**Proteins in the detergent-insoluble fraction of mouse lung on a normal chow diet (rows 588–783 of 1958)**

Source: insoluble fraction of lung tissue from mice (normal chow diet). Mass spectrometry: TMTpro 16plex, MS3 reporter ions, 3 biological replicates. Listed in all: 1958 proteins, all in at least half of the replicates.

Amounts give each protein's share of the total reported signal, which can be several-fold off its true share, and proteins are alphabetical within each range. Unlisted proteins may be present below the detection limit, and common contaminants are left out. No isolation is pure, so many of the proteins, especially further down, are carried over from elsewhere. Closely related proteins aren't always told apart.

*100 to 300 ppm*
Gene name	Accession	Annotated in
Acaa1a	Q921H8	peroxisome
Acadm	P45952	mitochondrion
Acsl1	P41216	mitochondrion and peroxisome
Actn2	Q9JI91	cytoplasm and myofibril
Actr1b	Q8R5C5	cytoplasm and cytoskeleton
Afdn	Q9QZQ1	cell junction and adherens junction
Ahcy	P50247	cytoplasm and melanosome
Ak1	Q9R0Y5	cytoplasm
Aldh3a1	P47739	cytoplasm
Alyref	O08583	nucleus and cytoplasm
Ap1b1	O35643	cytoplasmic vesicle and clathrin-coated vesicle membrane
Apeh	Q8R146	cytoplasm
Aqp5	Q9WTY4	apical cell membrane and cell membrane
Arcn1	Q5XJY5	cytoplasm and Golgi
Arhgdib	Q61599	cytoplasm and cytosol
Arl8a/Arl8b	Q8VEH3	late endosome membrane and lysosome
Arpc3	Q9JM76	cytoplasm and cytoskeleton
Arpc4	P59999	cytoplasm and cytoskeleton
Arpc5	Q9CPW4	cytoplasm and cytoskeleton
Arrb1	Q8BWG8	cytoplasm and nucleus
Asah1	Q9WV54	lysosome and secreted
Atl3	Q91YH5	endoplasmic reticulum
Atp2a3	Q64518	endoplasmic reticulum and sarcoplasmic reticulum membrane
Atp5f1d	Q9D3D9	mitochondrion
Atp5pf	P97450	mitochondrion
Atp5po	Q9DB20	mitochondrion
Atp6v0d1	P51863	membrane and lysosome
B2m	P01887	secreted
Ca3	P16015	cytoplasm
Cab39	Q06138	cytoplasm
Camk2d	Q6PHZ2	cell membrane and sarcolemma
Camp	P51437	secreted and vesicle
Capg	P24452	nucleus and cytoplasm
Capn1	O35350	cytoplasm and cell membrane
Capza1	P47753	cytoplasm and cytoskeleton
Cbx3	P23198	nucleus
Cct4	P80315	cytoplasm and melanosome
Cd93	O89103	cell membrane
Cdc37	Q61081	cytoplasm
Cdh13	Q9WTR5	cell membrane and cytoplasm
Cfl2	P45591	nucleus and cytoplasm
Ckm	P07310	cytoplasm
Cltb	Q6IRU5	cytoplasmic vesicle membrane and membrane
Cmpk1	Q9DBP5	nucleus and cytoplasm
Col12a1	Q60847	secreted and extracellular space
Col6a1	Q04857	secreted and extracellular space
Copb1	Q9JIF7	cytoplasm and Golgi
Copb2	O55029	cytoplasm and cytosol
Cotl1	Q9CQI6	cytoplasm and cytoskeleton
Cox7c	P17665	mitochondrion
Cryab	P23927	cytoplasm and cytosol
Cs	Q9CZU6	mitochondrion
Ctsd	P18242	lysosome and melanosome
Cyp2b10	P12791	endoplasmic reticulum and microsome membrane
Cyp2b9	P12790	endoplasmic reticulum and microsome membrane
Dlat	Q8BMF4	mitochondrion
Dnaja2	Q9QYJ0	membrane
Dnajc8	Q6NZB0	nucleus
Dnm2	P39054	cytoplasm and cytoskeleton
Dusp3	Q9D7X3	nucleus and cytoplasm
Dync1i2	O88487	cytoplasm and cytoskeleton
Dynll2	Q9D0M5	cytoplasm and cytoskeleton
Efhd2	Q9D8Y0	membrane raft
Eif3a	P23116	cytoplasm and cytoskeleton
Emilin1	Q99K41	secreted and extracellular space
Epb42	P49222	cell membrane and cytoplasm
Eprs1	Q8CGC7	cytoplasm and cytosol
Erh	P84089	nucleus
Erp44	Q9D1Q6	endoplasmic reticulum
Esam	Q925F2	cell junction and adherens junction
Esyt2	Q3TZZ7	cell membrane and endoplasmic reticulum
F13a1	Q8BH61	cytoplasm and secreted
Fabp3	P11404	cytoplasm
Flot1	O08917	cell membrane and endosome
G6pdx	Q00612	cytoplasm and cytosol
Ganab	Q8BHN3	endoplasmic reticulum and Golgi
Gbp2	Q9Z0E6	cytoplasmic vesicle membrane and Golgi
Gimap4	Q99JY3	cytoplasm and cytosol
Gmfb	Q9CQI3	
Gna13	P27601	membrane and melanosome
Gnaq	P21279	cell membrane and Golgi
Gprc5a	Q8BHL4	cell membrane
Gsr	P47791	mitochondrion and cytoplasm
Gstt1	Q64471	cytoplasm and nucleus
Gstz1	Q9WVL0	cytoplasm
Gyg1	Q9R062	cytoplasm and nucleus
H1-2	P15864	nucleus and chromosome
H2-K1	P01901	membrane
H2-Q10	P01898	membrane
Hibadh	Q99L13	mitochondrion
Hnrnph1	O35737	nucleus and nucleoplasm
Hnrnpul2	Q00PI9	nucleus
Hp1bp3	Q3TEA8	nucleus and chromosome
Hpgd	Q8VCC1	cytoplasm
Hsd17b10	O08756	mitochondrion
Hsd17b11	Q9EQ06	endoplasmic reticulum and lipid droplet
Ighg1	P01869	cell membrane
Ighg2b	P01867	cell membrane and secreted
Isg15	Q64339	cytoplasm and secreted
Itih2	Q61703	secreted
Ivd	Q9JHI5	mitochondrion
Lamb3	Q61087	secreted and extracellular space
Lamp1	P11438	lysosome and endosome membrane
Lap3	Q9CPY7	cytoplasm
Lims1	Q99JW4	cell junction and focal adhesion
Lpp	Q8BFW7	nucleus and cytoplasm
Lrrc59	Q922Q8	microsome membrane and endoplasmic reticulum
Lrrk2	Q5S006	cytoplasmic vesicle and perikaryon
Lsp1	P19973	cell membrane
Lyn	P25911	cell membrane and nucleus
Lyve1	Q8BHC0	membrane
Lyz2	P08905	secreted
Mfge8	P21956	membrane and secreted
Mpo	P11247	lysosome
Mtpn	P62774	cytoplasm and nucleus
Myl9	Q9CQ19	cytoplasm and cytoskeleton
Naca	P70670	cytoplasm and nucleus
Napa	Q9DB05	cell membrane
Naxd	Q9CZ42	mitochondrion
Nherf1	P70441	cytoplasm and apical cell membrane
Nudc	O35685	cytoplasm and cytoskeleton
Numa1	E9Q7G0	nucleus and nucleoplasm
Pak2	Q8CIN4	cytoplasm and nucleus
Pcmt1	P23506	cytoplasm and cytosol
Pdlim1	O70400	cytoplasm and cytoskeleton
Pgm1	Q9D0F9	cytoplasm
Pgrmc1	O55022	microsome membrane and endoplasmic reticulum
Phpt1	Q9DAK9	cytoplasm
Plg	P20918	secreted
Ppid	Q9CR16	cytoplasm and nucleus
Ppp1r12a	Q9DBR7	cytoplasm and cytoskeleton
Prdx3	P20108	mitochondrion and cytoplasm
Prkar1a	Q9DBC7	cell membrane
Psmc5	P62196	cytoplasm and nucleus
Psmc6	P62334	cytoplasm and nucleus
Psmd2	Q8VDM4	
Ptges3	Q9R0Q7	cytoplasm
Ptma	P26350	nucleus
Pxn	Q8VI36	cytoplasm and cytoskeleton
Rab10	P61027	cytoplasmic vesicle membrane and Golgi
Rab5a	Q9CQD1	cell membrane and early endosome membrane
Rai14	Q9EP71	cytoplasm and cytoskeleton
Rala	P63321	cell membrane and cleavage furrow
Ranbp1	P34022	
Rasip1	Q3U0S6	cytoplasm and perinuclear region
Rbbp4	Q60972	nucleus and chromosome
Rhoa/Rhoc	Q9QUI0	cell membrane and cytoplasm
Rnh1	Q91VI7	cytoplasm and nucleus
Rpl18a	P62717	cytoplasm
Rpl23	P62830	cytoplasm
Rpl3	P27659	nucleus and nucleolus
Rpl7a	P12970	cytoplasm
Rps11	P62281	cytoplasm and nucleus
Rps12	P63323	nucleus and nucleolus
Rps13	P62301	cytoplasm and nucleus
Rps15a	P62245	cytoplasm and nucleus
Rps17	P63276	cytoplasm and nucleus
Rps18	P62270	cytoplasm
Rps24	P62849	cytoplasm and nucleus
Rps27/Rps27l	Q6ZWU9	cytoplasm and nucleus
Rps5	P97461	cytoplasm and nucleus
Rps6ka1	P18653	nucleus and cytoplasm
Rps8	P62242	cytoplasm and membrane
Rps9	Q6ZWN5	cytoplasm and nucleus
Rtn1	Q8K0T0	endoplasmic reticulum and Golgi
RTRAF	Q9CQE8	nucleus and cytoplasm
S100a10	P08207	
Saa2	P05367	secreted
Sec31a	Q3UPL0	cytoplasm and cytoplasmic vesicle
Septin8	Q8CHH9	cytoplasm and cytoskeleton
Serbp1	Q9CY58	cytoplasm and nucleus
Serpinf2	Q61247	secreted
Serping1	P97290	secreted
Sftpd	P50404	secreted and extracellular space
Sh3bgrl3	Q91VW3	cytoplasm and cytosol
Srsf1	Q6PDM2	cytoplasm and nucleus
Srsf4/Srsf6	Q8VE97	nucleus
Ssb	P32067	nucleus
St13	Q99L47	cytoplasm
Stom	P54116	cell membrane and cytoplasm
Suclg1	Q9WUM5	mitochondrion
Suclg2	Q9Z2I8	mitochondrion
Synm	Q70IV5	cytoplasm and cytoskeleton
Tardbp	Q921F2	nucleus and cytoplasm
Tmcc2	Q80W04	endoplasmic reticulum
Tmod2	Q9JKK7	cytoplasm and cytoskeleton
Tnnt2	P50752	
Tpt1	P63028	cytoplasm
Tst	P52196	mitochondrion
Twf2	Q9Z0P5	cytoplasm and cytoskeleton
Ube2v1	Q9CZY3	nucleus
Uqcrc1	Q9CZ13	mitochondrion
Usp5	P56399	cytoplasm and stress granule
Vamp8	O70404	lysosome and late endosome membrane
Vapa	Q9WV55	endoplasmic reticulum and cell membrane
Vps35	Q9EQH3	cytoplasm and membrane